Title: Xenopus tropicalis Eukaryotic translation initiation factor 6 (eif6)

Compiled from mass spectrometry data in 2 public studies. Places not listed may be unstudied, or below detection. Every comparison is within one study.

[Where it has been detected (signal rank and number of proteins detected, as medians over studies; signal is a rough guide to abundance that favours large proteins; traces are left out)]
• toe tip with claw — no. 590 of 2100 (1 study)
• toe tip — no. 650 of 2300 (1 study)
• back skin — no. 860 of 2100 (1 study)

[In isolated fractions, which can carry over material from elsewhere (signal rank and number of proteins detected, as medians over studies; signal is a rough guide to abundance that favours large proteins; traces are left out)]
• skin, stratum corneum — no. 340 of 1200 (1 study)

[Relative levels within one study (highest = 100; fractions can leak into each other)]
• toe tip with claw 100, toe tip 77, back skin 47

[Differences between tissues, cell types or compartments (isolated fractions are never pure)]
• clawed inner toe tips vs back skin, in Xenopus tropicalis: 2.1× higher (n=3)